High-speed pellet versus supernatant of cross-linked lysate from unstressed Saccharomyces cerevisiae expressing Myc-tagged Tpk3 (1 to 322 of 644)

Formaldehyde cross-linked lysate from unstressed yeast expressing Myc-tagged Tpk3 was split by high-speed centrifugation. The pellet holds large complexes and insoluble material, and the supernatant holds soluble proteins. This comparison shows which proteins are enriched in each fraction.

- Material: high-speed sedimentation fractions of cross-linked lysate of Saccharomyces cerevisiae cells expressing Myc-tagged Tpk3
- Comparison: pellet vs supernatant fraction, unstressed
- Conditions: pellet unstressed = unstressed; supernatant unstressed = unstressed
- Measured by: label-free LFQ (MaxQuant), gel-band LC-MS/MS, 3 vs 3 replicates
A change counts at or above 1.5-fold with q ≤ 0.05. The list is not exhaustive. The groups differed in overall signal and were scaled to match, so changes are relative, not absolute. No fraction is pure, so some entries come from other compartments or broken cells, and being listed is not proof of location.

Of 814 proteins compared, 350 were higher and 294 lower in “pellet unstressed” than in “supernatant unstressed”.

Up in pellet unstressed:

| gene | protein id | protein | factor | same direction in |
| --- | --- | --- | --- | --- |
| URB1 | P34241 | Nucleolar pre-ribosomal-associated protein 1 | 190x | 3/3 |
| UTP10 | P42945 | U3 small nucleolar RNA-associated protein 10 | 130x | 3/3 |
| PWP2 | P25635 | Periodic tryptophan protein 2 | 89x | 3/3 |
| NAN1 | Q02931 | NET1-associated nuclear protein 1 | 88x | 3/3 |
| RRP8 | P38961 | 25S rRNA (adenine(645)-N(1))-methyltransferase | 84x | 3/3 |
| NOP58 | Q12499 | Nucleolar protein 58 | 51x | 3/3 |
| NOP12 | Q08208 | Nucleolar protein 12 | 44x | 3/3 |
| UTP9 | P38882 | U3 small nucleolar RNA-associated protein 9 | 44x | 3/3 |
| KRE33 | P53914 | RNA cytidine acetyltransferase | 42x | 3/3 |
| UTP22 | P53254 | U3 small nucleolar RNA-associated protein 22 | 40x | 3/3 |
| UTP4 | Q06679 | U3 small nucleolar RNA-associated protein 4 | 38x | 3/3 |
| NOP4 | P37838 | Nucleolar protein 4 | 36x | 3/3 |
| NOP56 | Q12460 | Nucleolar protein 56 | 35x | 3/3 |
| SNQ2 | P32568 | Protein SNQ2 | 34x | 3/3 |
| UTP6 | Q02354 | U3 small nucleolar RNA-associated protein 6 | 34x | 3/3 |
| PRP43 | P53131 | Pre-mRNA-splicing factor ATP-dependent RNA helicase PRP43 | 33x | 3/3 |
| UTP13 | Q05946 | U3 small nucleolar RNA-associated protein 13 | 33x | 3/3 |
| RRP5 | Q05022 | rRNA biogenesis protein RRP5 | 32x | 3/3 |
| DBP3 | P20447 | ATP-dependent RNA helicase DBP3 | 26x | 3/3 |
| MAK21 | Q12176 | Ribosome biogenesis protein MAK21 | 26x | 3/3 |
| NOC2 | P39744 | Nucleolar complex protein 2 | 23x | 3/3 |
| UTP15 | Q04305 | U3 small nucleolar RNA-associated protein 15 | 23x | 3/3 |
| UTP8 | P53276 | U3 small nucleolar RNA-associated protein 8 | 22x | 3/3 |
| BMS1 | Q08965 | Ribosome biogenesis protein BMS1 | 20x | 3/3 |
| DBP9 | Q06218 | ATP-dependent RNA helicase DBP9 | 20x | 3/3 |
| RPA190 | P10964 | DNA-directed RNA polymerase I subunit RPA190 | 19x | 3/3 |
| PDR5 | P33302 | Pleiotropic ABC efflux transporter of multiple drugs | 18x | 3/3 |
| RRP9 | Q06506 | Ribosomal RNA-processing protein 9 | 18x | 3/3 |
| PMA1/PMA2 | P05030 | Plasma membrane ATPase 1 | 17x | 3/3 |
| POL5 | P39985 | rDNA transcriptional regulator POL5 | 17x | 3/3 |
| BRX1 | Q08235 | Ribosome biogenesis protein BRX1 | 17x | 3/3 |
| SOF1 | P33750 | Protein SOF1 | 17x | 3/3 |
| NUP170 | P38181 | Nucleoporin NUP170 | 17x | 3/3 |
| NOP2 | P40991 | 25S rRNA (cytosine(2870)-C(5))-methyltransferase | 16x | 3/3 |
| NSR1 | P27476 | Nuclear localization sequence-binding protein | 16x | 3/3 |
| CBF5 | P33322 | H/ACA ribonucleoprotein complex subunit CBF5 | 16x | 3/3 |
| IMP4 | P53941 | U3 small nucleolar ribonucleoprotein protein IMP4 | 15x | 3/3 |
| DBP10 | Q12389 | ATP-dependent RNA helicase DBP10 | 15x | 3/3 |
| NOP1 | P15646 | rRNA 2'-O-methyltransferase fibrillarin | 15x | 3/3 |
| NUP192 | P47054 | Nucleoporin NUP192 | 14x | 3/3 |
| NCE102 | Q12207 | Non-classical export protein 2 | 14x | 3/3 |
| PUF6 | Q04373 | Pumilio homology domain family member 6 | 14x | 3/3 |
| HAS1 | Q03532 | ATP-dependent RNA helicase HAS1 | 14x | 3/3 |
| NOP14 | Q99207 | Nucleolar complex protein 14 | 14x | 3/3 |
| TCB3 | Q03640 | Tricalbin-3 | 14x | 3/3 |
| HCA4 | P20448 | ATP-dependent RNA helicase HCA4 | 14x | 3/3 |
| HXT7/HXT6 | P39004 | High-affinity hexose transporter HXT7 | 13x | 3/3 |
| NDC1 | P32500 | Nucleoporin NDC1 | 13x | 3/3 |
| RPA49 | Q01080 | DNA-directed RNA polymerase I subunit RPA49 | 13x | 3/3 |
| DBP8 | P38719 | ATP-dependent RNA helicase DBP8 | 13x | 3/3 |
| RRP3 | P38712 | ATP-dependent rRNA helicase RRP3 | 13x | 3/3 |
| NIC96 | P34077 | Nucleoporin NIC96 | 13x | 3/3 |
| DRS1 | P32892 | ATP-dependent RNA helicase DRS1 | 13x | 3/3 |
| UTP20 | P35194 | U3 small nucleolar RNA-associated protein 20 | 12x | 3/3 |
| RPA43 | P46669 | DNA-directed RNA polymerase I subunit RPA43 | 12x | 3/3 |
| RPA135 | P22138 | DNA-directed RNA polymerase I subunit RPA135 | 12x | 3/3 |
| HXT3 | P32466 | Low-affinity glucose transporter HXT3 | 12x | 3/3 |
| UTP25 | P40498 | U3 small nucleolar RNA-associated protein 25 | 11x | 3/3 |
| RRP12 | Q12754 | Ribosomal RNA-processing protein 12 | 11x | 3/3 |
| MAK11 | P20484 | Protein MAK11 | 11x | 3/3 |
| UTP21 | Q06078 | U3 small nucleolar RNA-associated protein 21 | 11x | 3/3 |
| HXT1 | P32465 | Low-affinity glucose transporter HXT1 | 11x | 3/3 |
| URB2 | P47108 | Nucleolar pre-ribosomal-associated protein 2 | 10x | 3/3 |
| GAS5 | Q08193 | 1,3-beta-glucanosyltransferase GAS5 | 10x | 3/3 |
| NUP188 | P52593 | Nucleoporin NUP188 | 10x | 3/3 |
| YTM1 | Q12024 | Ribosome biogenesis protein YTM1 | 9.8x | 3/3 |
| NOP13 | P53883 | Nucleolar protein 13 | 9.6x | 3/3 |
| SEC1 | P30619 | Protein transport protein SEC1 | 9.5x | 3/3 |
| RLP7 | P40693 | Ribosome biogenesis protein RLP7 | 9.2x | 3/3 |
| FPR4 | Q06205 | FK506-binding protein 4 | 9.1x | 3/3 |
| NUP157 | P40064 | Nucleoporin NUP157 | 9.1x | 3/3 |
| IST2 | P38250 | Increased sodium tolerance protein 2 | 8.8x | 3/3 |
| UTP5 | Q04177 | U3 small nucleolar RNA-associated protein 5 | 8.6x | 3/3 |
| DIP2 | Q12220 | U3 small nucleolar RNA-associated protein 12 | 8.4x | 3/3 |
| TCB2 | P48231 | Tricalbin-2 | 8.2x | 3/3 |
| NOG1 | Q02892 | Nucleolar GTP-binding protein 1 | 8.2x | 3/3 |
| PIL1 | P53252 | Sphingolipid long chain base-responsive protein PIL1 | 8.1x | 3/3 |
| FPR3 | P38911 | Peptidyl-prolyl cis-trans isomerase | 8.1x | 3/3 |
| RPB5 | P20434 | DNA-directed RNA polymerases I, II, and III subunit RPABC1 | 8x | 3/3 |
| NUG1 | P40010 | Nuclear GTP-binding protein NUG1 | 7.8x | 3/3 |
| DBP2 | P24783 | ATP-dependent RNA helicase DBP2 | 7.7x | 3/3 |
| FKS1 | P38631 | 1,3-beta-glucan synthase component FKS1 | 7.6x | 3/3 |
| TOP2 | P06786 | DNA topoisomerase 2 | 7.6x | 3/3 |
| EMG1 | Q06287 | Ribosomal RNA small subunit methyltransferase NEP1 | 7.5x | 3/3 |
| NOP6 | Q07623 | Nucleolar protein 6 | 7.5x | 2/2 |
| GAS3 | Q03655 | Probable 1,3-beta-glucanosyltransferase GAS3 | 7.3x | 3/3 |
| HMG1 | P12683 | 3-hydroxy-3-methylglutaryl-coenzyme A reductase 1 | 7.2x | 3/3 |
| MAK5 | P38112 | ATP-dependent RNA helicase MAK5 | 7x | 3/3 |
| GBP2 | P25555 | Serine/arginine (SR)-type shuttling mRNA binding protein GBP2 | 6.9x | 3/3 |
| AFG3 | P39925 | Mitochondrial inner membrane m-AAA protease component YTA10 | 6.9x | 2/2 |
| NOC3 | Q07896 | Nucleolar complex-associated protein 3 | 6.9x | 3/3 |
| RLP24 | Q07915 | Ribosome biogenesis protein RLP24 | 6.8x | 2/2 |
| MRT4 | P33201 | Ribosome assembly factor MRT4 | 6.7x | 3/3 |
| ECM33 | P38248 | Cell wall protein ECM33 | 6.7x | 3/3 |
| SUR7 | P54003 | Protein SUR7 | 6.6x | 3/3 |
| TY1B-PR1 | P0C2I9 | Transposon Ty1-PR1 Gag-Pol polyprotein | 6.5x | 3/3 |
| ERB1 | Q04660 | Ribosome biogenesis protein ERB1 | 6.4x | 3/3 |
| PWP1 | P21304 | Periodic tryptophan protein 1 | 6.3x | 3/3 |
| RFC2 | P40348 | Replication factor C subunit 2 | 6.2x | 3/3 |
| MRPS17 | Q03246 | Small ribosomal subunit protein uS17m | 6.2x | 2/2 |
| GPA1 | P08539 | Guanine nucleotide-binding protein alpha-1 subunit | 6.2x | 2/2 |
| MTR4 | P47047 | ATP-dependent RNA helicase DOB1 | 6.1x | 3/3 |
| NUP145 | P49687 | Nucleoporin NUP145 | 6x | 3/3 |
| RIX7 | Q07844 | Ribosome biogenesis ATPase RIX7 | 5.9x | 3/3 |
| POM152 | P39685 | Nucleoporin POM152 | 5.9x | 3/3 |
| NUP84 | P52891 | Nucleoporin NUP84 | 5.9x | 3/3 |
| DIS3 | Q08162 | Exosome complex exonuclease DIS3 | 5.8x | 3/3 |
| CDC11 | P32458 | Cell division control protein 11 | 5.7x | 3/3 |
| MRPL17 | P36528 | Large ribosomal subunit protein mL46 | 5.6x | 2/2 |
| RRP43 | P25359 | Exosome complex component RRP43 | 5.6x | 3/3 |
| SKI6 | P46948 | Exosome complex component SKI6 | 5.5x | 3/3 |
| NUP100 | Q02629 | Nucleoporin NUP100/NSP100 | 5.5x | 3/3 |
| NOG2 | P53742 | Nucleolar GTP-binding protein 2 | 5.5x | 3/3 |
| CHD1 | P32657 | Chromo domain-containing protein 1 | 5.4x | 3/3 |
| DED1 | P06634 | ATP-dependent RNA helicase DED1 | 5.4x | 3/3 |
| MRH1 | Q12117 | Protein MRH1 | 5.3x | 3/3 |
| NSP1 | P14907 | Nucleoporin NSP1 | 5.2x | 3/3 |
| NUP133 | P36161 | Nucleoporin NUP133 | 5.1x | 3/3 |
| RCL1 | Q08096 | rRNA processing protein RCL1 | 5x | 3/3 |
| TCB1 | Q12466 | Tricalbin-1 | 5x | 3/3 |
| SSH1 | P38353 | Sec sixty-one protein homolog | 5x | 3/3 |
| NUP116 | Q02630 | Nucleoporin NUP116/NSP116 | 4.9x | 3/3 |
| STT3 | P39007 | Dolichyl-diphosphooligosaccharide--protein glycosyltransferase subunit STT3 | 4.9x | 3/3 |
| IPI3 | P53877 | Pre-rRNA-processing protein IPI3 | 4.8x | 3/3 |
| RIX1 | P38883 | Pre-rRNA-processing protein RIX1 | 4.8x | 3/3 |
| PHB1 | P40961 | Prohibitin-1 | 4.8x | 3/3 |
| NUP57 | P48837 | Nucleoporin NUP57 | 4.8x | 3/3 |
| ROK1 | P45818 | ATP-dependent RNA helicase ROK1 | 4.8x | 3/3 |
| YME1 | P32795 | Mitochondrial inner membrane i-AAA protease supercomplex subunit YME1 | 4.7x | 3/3 |
| RAT1 | Q02792 | 5'-3' exoribonuclease 2 | 4.7x | 3/3 |
| RRP4 | P38792 | Exosome complex component RRP4 | 4.7x | 3/3 |
| TY2B-C/TY2B-LR1 | P25384 | Transposon Ty2-C Gag-Pol polyprotein | 4.7x | 3/3 |
| LSP1 | Q12230 | Sphingolipid long chain base-responsive protein LSP1 | 4.6x | 3/3 |
| RFC1 | P38630 | Replication factor C subunit 1 | 4.5x | 2/2 |
| CIC1 | P38779 | Proteasome-interacting protein CIC1 | 4.5x | 3/3 |
| SYP1 | P25623 | Suppressor of yeast profilin deletion | 4.3x | 3/3 |
| MAK16 | P10962 | Protein MAK16 | 4.3x | 3/3 |
| DST1 | P07273 | Transcription elongation factor S-II | 4.3x | 3/3 |
| NUP82 | P40368 | Nucleoporin NUP82 | 4.1x | 3/3 |
| DUS3 | Q06053 | tRNA-dihydrouridine(47) synthase [NAD(P)(+)] | 4.1x | 3/3 |
| NOP7 | P53261 | Pescadillo homolog | 4x | 3/3 |
| SLM1 | P40485 | Phosphatidylinositol 4,5-bisphosphate-binding protein SLM1 | 3.9x | 2/2 |
| HHT1 | P61830 | Histone H3 | 3.9x | 3/3 |
| YCK2 | P23292 | Casein kinase I homolog 2 | 3.9x | 2/2 |
| MIC60 | P36112 | MICOS complex subunit MIC60 | 3.9x | 3/3 |
| MRD1 | Q06106 | Multiple RNA-binding domain-containing protein 1 | 3.8x | 3/3 |

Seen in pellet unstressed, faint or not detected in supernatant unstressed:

| gene name | accession | protein name | replicates detected |
| --- | --- | --- | --- |
| GAR1 | P28007 | H/ACA ribonucleoprotein complex subunit GAR1 | 3/3 |
| IMP3 | P32899 | U3 small nucleolar ribonucleoprotein protein IMP3 | 3/3 |
| RPA34 | P47006 | DNA-directed RNA polymerase I subunit RPA34 | 3/3 |
| HXT2 | P23585 | High-affinity glucose transporter HXT2 | 3/3 |
| UTP18 | P40362 | U3 small nucleolar RNA-associated protein 18 | 3/3 |
| SPB1 | P25582 | 27S pre-rRNA (guanosine(2922)-2'-O)-methyltransferase | 3/3 |
| NHP2 | P32495 | H/ACA ribonucleoprotein complex subunit NHP2 | 3/3 |
| CDC14 | Q00684 | Tyrosine-protein phosphatase CDC14 | 3/3 |
| KRI1 | P42846 | Protein KRI1 | 3/3 |
| BFR2 | Q06631 | Protein BFR2 | 3/3 |
| SGD1 | Q06132 | Suppressor of glycerol defect protein 1 | 3/3 |
| DBP6 | P53734 | ATP-dependent RNA helicase DBP6 | 3/3 |
| NET1 | P47035 | Nucleolar protein NET1 | 3/3 |
| DIP5 | P53388 | Dicarboxylic amino acid permease | 3/3 |
| PXR1 | P53335 | Protein PXR1 | 3/3 |
| DHR2 | P36009 | Probable ATP-dependent RNA helicase DHR2 | 3/3 |
| UTP23 | Q12339 | rRNA-processing protein UTP23 | 3/3 |
| NOP8 | Q08287 | 60S ribosome subunit biogenesis protein NOP8 | 3/3 |
| SAS10 | Q12136 | Something about silencing protein 10 | 3/3 |
| EFG1 | Q3E705 | rRNA-processing protein EFG1 | 3/3 |
| SRP40 | P32583 | Suppressor protein SRP40 | 3/3 |
| MPP10 | P47083 | U3 small nucleolar RNA-associated protein MPP10 | 3/3 |
| YOR1 | P53049 | Oligomycin resistance ATP-dependent permease YOR1 | 3/3 |
| BUD22 | Q04347 | Bud site selection protein 22 | 3/3 |
| YPP1 | P46951 | Cargo-transport protein YPP1 | 3/3 |
| REX4 | Q08237 | RNA exonuclease 4 | 3/3 |
| SPB4 | P25808 | ATP-dependent rRNA helicase SPB4 | 3/3 |
| SPC98 | P53540 | Spindle pole body component SPC98 | 3/3 |
| UTP11 | P34247 | U3 small nucleolar RNA-associated protein 11 | 3/3 |
| MYO3 | P36006 | Myosin-3 | 3/3 |

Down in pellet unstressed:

| symbol | accession | description | factor | same direction in |
| --- | --- | --- | --- | --- |
| TPI1 | P00942 | Triosephosphate isomerase | 87x | 3/3 |
| GPP1 | P41277 | Glycerol-1-phosphate phosphohydrolase 1 | 86x | 2/2 |
| PGI1 | P12709 | Glucose-6-phosphate isomerase | 75x | 3/3 |
| GLN4 | P13188 | Glutamine--tRNA ligase | 70x | 3/3 |
| RNR4 | P49723 | Ribonucleoside-diphosphate reductase small chain 2 | 69x | 3/3 |
| SAM2 | P19358 | S-adenosylmethionine synthase 2 | 64x | 3/3 |
| SES1 | P07284 | Serine--tRNA ligase, cytoplasmic | 62x | 2/2 |
| APE2 | P32454 | Aminopeptidase 2, mitochondrial | 56x | 2/2 |
| STI1 | P15705 | Heat shock protein STI1 | 55x | 2/2 |
| HOM2 | P13663 | Aspartate-semialdehyde dehydrogenase | 53x | 3/3 |
| FRS1 | P15624 | Phenylalanine--tRNA ligase beta subunit | 52x | 3/3 |
| IDP1 | P21954 | Isocitrate dehydrogenase [NADP], mitochondrial | 44x | 2/2 |
| YDR341C | Q05506 | Arginine--tRNA ligase, cytoplasmic | 44x | 3/3 |
| ASN2 | P49090 | Asparagine synthetase [glutamine-hydrolyzing] 2 | 39x | 3/3 |
| CYS4 | P32582 | Cystathionine beta-synthase | 38x | 3/3 |
| HIS4 | P00815 | Histidine biosynthesis trifunctional protein | 38x | 2/2 |
| TAL1 | P15019 | Transaldolase | 37x | 3/3 |
| GPM1 | P00950 | Phosphoglycerate mutase 1 | 37x | 3/3 |
| HXK2 | P04807 | Hexokinase-2 | 36x | 2/2 |
| GLY1 | P37303 | Low specificity L-threonine aldolase | 35x | 3/3 |
| MET6 | P05694 | 5-methyltetrahydropteroyltriglutamate--homocysteine methyltransferase | 31x | 3/3 |
| ASN1 | P49089 | Asparagine synthetase [glutamine-hydrolyzing] 1 | 31x | 2/2 |
| RPL35B/RPL35A | P0CX85 | Large ribosomal subunit protein uL29B | 31x | 3/3 |
| ARC1 | P46672 | tRNA-aminoacylation cofactor ARC1 | 29x | 3/3 |
| PDI1 | P17967 | Protein disulfide-isomerase | 28x | 2/2 |
| LPD1 | P09624 | Dihydrolipoyl dehydrogenase, mitochondrial | 28x | 2/2 |
| GRS1 | P38088 | Glycine--tRNA ligase 1, mitochondrial | 28x | 3/3 |
| YHR020W | P38708 | Putative proline--tRNA ligase YHR020W | 28x | 3/3 |
| CPA2 | P03965 | Carbamoyl phosphate synthase arginine-specific large chain | 28x | 3/3 |
| ARG1 | P22768 | Argininosuccinate synthase | 28x | 3/3 |
| CPR1 | P14832 | Peptidyl-prolyl cis-trans isomerase | 28x | 2/2 |
| GDH1 | P07262 | NADP-specific glutamate dehydrogenase 1 | 27x | 3/3 |
| MET17 | P06106 | Homocysteine/cysteine synthase | 27x | 3/3 |
| AAT2 | P23542 | Aspartate aminotransferase, cytoplasmic | 27x | 2/2 |
| FRS2 | P15625 | Phenylalanine--tRNA ligase alpha subunit | 26x | 3/3 |
| UBA1 | P22515 | Ubiquitin-activating enzyme E1 1 | 25x | 3/3 |
| FBA1 | P14540 | Fructose-bisphosphate aldolase | 23x | 3/3 |
| VAS1 | P07806 | Valine--tRNA ligase, mitochondrial | 23x | 3/3 |
| ACO1 | P19414 | Aconitate hydratase, mitochondrial | 23x | 3/3 |
| GSP1 | P32835 | GTP-binding nuclear protein GSP1/CNR1 | 22x | 3/3 |
| TKL1 | P23254 | Transketolase 1 | 21x | 3/3 |
| LYS2 | P07702 | L-2-aminoadipate reductase | 20x | 2/2 |
| ADO1 | P47143 | Adenosine kinase | 20x | 2/2 |
| ALD4 | P46367 | Potassium-activated aldehyde dehydrogenase, mitochondrial | 19x | 2/2 |
| ERG6 | P25087 | Sterol 24-C-methyltransferase ERG6 | 18x | 3/3 |
| ADE6 | P38972 | Phosphoribosylformylglycinamidine synthase | 17x | 2/2 |
| RPN1 | P38764 | 26S proteasome regulatory subunit RPN1 | 17x | 3/3 |
| ALA1 | P40825 | Alanine--tRNA ligase, mitochondrial | 17x | 3/3 |
| TPS2 | P31688 | Trehalose-phosphatase | 16x | 3/3 |
| LEU1 | P07264 | 3-isopropylmalate dehydratase | 16x | 3/3 |
| SAM1 | P10659 | S-adenosylmethionine synthase 1 | 15x | 2/2 |
| HSP60 | P19882 | Heat shock protein 60, mitochondrial | 15x | 3/3 |
| PGM2 | P37012 | Phosphoglucomutase 2 | 15x | 2/2 |
| DED81 | P38707 | Asparagine--tRNA ligase, cytoplasmic | 14x | 3/3 |
| TSA1 | P34760 | Peroxiredoxin TSA1 | 14x | 3/3 |
| ADE57 | P07244 | Bifunctional purine biosynthetic protein ADE5,7 | 14x | 2/2 |
| GLK1 | P17709 | Glucokinase-1 | 14x | 2/2 |
| CPR6 | P53691 | Peptidyl-prolyl cis-trans isomerase CPR6 | 14x | 2/2 |
| LYS12 | P40495 | Homoisocitrate dehydrogenase, mitochondrial | 14x | 3/3 |
| HXK1 | P04806 | Hexokinase-1 | 13x | 2/2 |
| ILV5 | P06168 | Ketol-acid reductoisomerase, mitochondrial | 13x | 3/3 |
| BAT1 | P38891 | Branched-chain-amino-acid aminotransferase, mitochondrial | 13x | 3/3 |
| ERG20 | P08524 | Farnesyl pyrophosphate synthase | 13x | 3/3 |
| CDC33 | P07260 | Eukaryotic translation initiation factor 4E | 12x | 2/2 |
| HSP82 | P02829 | ATP-dependent molecular chaperone HSP82 | 12x | 3/3 |
| URA7 | P28274 | CTP synthase 1 | 12x | 3/3 |
| ENO1 | P00924 | Enolase 1 | 12x | 3/3 |
| RPS10A/RPS10B | Q08745 | Small ribosomal subunit protein eS10A | 12x | 2/2 |
| PSA1 | P41940 | Mannose-1-phosphate guanyltransferase | 12x | 3/3 |
| MES1 | P00958 | Methionine--tRNA ligase, cytoplasmic | 12x | 3/3 |
| ARO8 | P53090 | Aromatic/aminoadipate aminotransferase 1 | 12x | 3/3 |
| ERG10 | P41338 | Acetyl-CoA acetyltransferase | 11x | 3/3 |
| ALD6 | P54115 | Magnesium-activated aldehyde dehydrogenase, cytosolic | 11x | 3/3 |
| THS1 | P04801 | Threonine--tRNA ligase, cytoplasmic | 11x | 3/3 |
| SEC14 | P24280 | SEC14 cytosolic factor | 11x | 3/3 |
| WTM1 | Q12363 | Transcriptional modulator WTM1 | 11x | 3/3 |
| CCT6 | P39079 | T-complex protein 1 subunit zeta | 11x | 3/3 |
| PYC2 | P32327 | Pyruvate carboxylase 2 | 11x | 3/3 |
| RPL6A | Q02326 | Large ribosomal subunit protein eL6A | 11x | 2/2 |
| PGK1 | P00560 | Phosphoglycerate kinase | 11x | 3/3 |
| ARO1 | P08566 | Pentafunctional AROM polypeptide | 11x | 3/3 |
| RPL8A | P17076 | Large ribosomal subunit protein eL8A | 11x | 2/2 |
| LEU4 | P06208 | 2-isopropylmalate synthase | 11x | 3/3 |
| RPS28A | Q3E7X9 | Small ribosomal subunit protein eS28A | 11x | 3/3 |
| ILS1 | P09436 | Isoleucine--tRNA ligase, cytoplasmic | 11x | 3/3 |
| SHM1 | P37292 | Serine hydroxymethyltransferase, mitochondrial | 10x | 3/3 |
| CDC60 | P26637 | Leucine--tRNA ligase, cytoplasmic | 10x | 3/3 |
| DPS1 | P04802 | Aspartate--tRNA ligase, cytoplasmic | 9.9x | 3/3 |
| RPS21B | Q3E754 | Small ribosomal subunit protein eS21B | 9.8x | 3/3 |
| ADH3 | P07246 | Alcohol dehydrogenase 3, mitochondrial | 9.4x | 3/3 |
| TRP5 | P00931 | Tryptophan synthase | 8.9x | 3/3 |
| SAH1 | P39954 | Adenosylhomocysteinase | 8.6x | 3/3 |
| RPN2 | P32565 | 26S proteasome regulatory subunit RPN2 | 8.3x | 3/3 |
| TDH2 | P00358 | Glyceraldehyde-3-phosphate dehydrogenase 2 | 8.3x | 3/3 |
| MCR1 | P36060 | NADH-cytochrome b5 reductase 2 | 8.3x | 2/2 |
| RPS27B/RPS27A | P38711 | Small ribosomal subunit protein eS27B | 8.1x | 3/3 |
| RPL31A | P0C2H8 | Large ribosomal subunit protein eL31A | 8x | 3/3 |
| RPN3 | P40016 | 26S proteasome regulatory subunit RPN3 | 8x | 3/3 |
| TDH3 | P00359 | Glyceraldehyde-3-phosphate dehydrogenase 3 | 8x | 3/3 |
| ENO2 | P00925 | Enolase 2 | 8x | 3/3 |
| ADE4 | P04046 | Amidophosphoribosyltransferase | 7.9x | 3/3 |
| NTH1 | P32356 | Cytosolic neutral trehalase | 7.8x | 2/2 |
| RPN7 | Q06103 | 26S proteasome regulatory subunit RPN7 | 7.8x | 2/2 |
| SEC53 | P07283 | Phosphomannomutase | 7.8x | 3/3 |
| KRS1 | P15180 | Lysine--tRNA ligase, cytoplasmic | 7.8x | 3/3 |
| PRS1 | P32895 | Ribose-phosphate pyrophosphokinase 1 | 7.7x | 2/2 |
| UGP1 | P32861 | UTP--glucose-1-phosphate uridylyltransferase | 7.5x | 3/3 |
| EDE1 | P34216 | EH domain-containing and endocytosis protein 1 | 7.5x | 2/2 |
| GFA1 | P14742 | Glutamine--fructose-6-phosphate aminotransferase [isomerizing] | 7.5x | 3/3 |
| PDC1 | P06169 | Pyruvate decarboxylase isozyme 1 | 7.4x | 3/3 |
| LYS4 | P49367 | Homoaconitase, mitochondrial | 7.4x | 2/2 |
| CAM1 | P29547 | Elongation factor 1-gamma 1 | 7.4x | 3/3 |
| PFK2 | P16862 | ATP-dependent 6-phosphofructokinase subunit beta | 7.3x | 3/3 |
| GUS1 | P46655 | Glutamate--tRNA ligase, cytoplasmic | 7.2x | 3/3 |
| ERG1 | P32476 | Squalene epoxidase ERG1 | 6.9x | 2/2 |
| HTS1 | P07263 | Histidine--tRNA ligase, mitochondrial | 6.9x | 3/3 |
| RPT5 | P33297 | 26S proteasome regulatory subunit 6A | 6.9x | 2/2 |
| GLN1 | P32288 | Glutamine synthetase | 6.9x | 3/3 |
| CCT5 | P40413 | T-complex protein 1 subunit epsilon | 6.9x | 3/3 |
| GCN20 | P43535 | Protein GCN20 | 6.8x | 2/2 |
| ARG5,6 | Q01217 | Protein ARG5,6, mitochondrial | 6.7x | 3/3 |
| PFK1 | P16861 | ATP-dependent 6-phosphofructokinase subunit alpha | 6.6x | 3/3 |
| SUI2 | P20459 | Eukaryotic translation initiation factor 2 subunit alpha | 6.6x | 2/2 |
| SEC13 | Q04491 | Protein transport protein SEC13 | 6.5x | 3/3 |
| YHB1 | P39676 | Flavohemoprotein | 6.5x | 3/3 |
| RPS25A/RPS25B | Q3E792 | Small ribosomal subunit protein eS25A | 6.5x | 3/3 |
| RNR1 | P21524 | Ribonucleoside-diphosphate reductase large chain 1 | 6.3x | 3/3 |
| IMD3 | P50095 | Inosine-5'-monophosphate dehydrogenase 3 | 6.3x | 3/3 |
| ILV3 | P39522 | Dihydroxy-acid dehydratase, mitochondrial | 6.3x | 3/3 |
| RPL32 | P38061 | Large ribosomal subunit protein eL32 | 6.2x | 3/3 |
| TUF1 | P02992 | Elongation factor Tu, mitochondrial | 6.2x | 3/3 |
| RPS12 | P48589 | Small ribosomal subunit protein eS12 | 6.1x | 3/3 |
| SSE1 | P32589 | Heat shock protein homolog SSE1 | 6.1x | 3/3 |
| ERG13 | P54839 | Hydroxymethylglutaryl-CoA synthase | 6.1x | 3/3 |
| MAE1 | P36013 | NAD-dependent malic enzyme, mitochondrial | 6.1x | 3/3 |
| RPL12B/RPL12A | P0CX54 | Large ribosomal subunit protein uL11B | 6.1x | 3/3 |
| GND1 | P38720 | 6-phosphogluconate dehydrogenase, decarboxylating 1 | 5.8x | 3/3 |
| CPA1 | P07258 | Carbamoyl phosphate synthase arginine-specific small chain | 5.7x | 3/3 |
| IDH2 | P28241 | Isocitrate dehydrogenase [NAD] subunit 2, mitochondrial | 5.7x | 3/3 |
| VMA5 | P31412 | V-type proton ATPase subunit C | 5.7x | 3/3 |
| TOM70 | P07213 | Mitochondrial import receptor subunit TOM70 | 5.7x | 3/3 |
| RPS15 | Q01855 | Small ribosomal subunit protein uS19 | 5.6x | 3/3 |
| TKL2 | P33315 | Transketolase 2 | 5.5x | 2/2 |
| HSP78 | P33416 | Heat shock protein 78, mitochondrial | 5.5x | 3/3 |
| BMH1 | P29311 | Protein BMH1 | 5.3x | 3/3 |
| CCT3 | P39077 | T-complex protein 1 subunit gamma | 5.1x | 3/3 |

Pre-ribosome components, including the SSU processome (UTP proteins, PWP2, NOP58, NOP56, KRE33, BMS1) and RNA polymerase I subunits, are strongly enriched in the pellet. The membrane transporters PDR5 and SNQ2 are also enriched there. Soluble metabolic enzymes and tRNA synthetases (TPI1, PGI1, GLN4, SES1, MET6, HIS4) are enriched in the supernatant; values compare equal amounts of each fraction, not partitioning of total protein.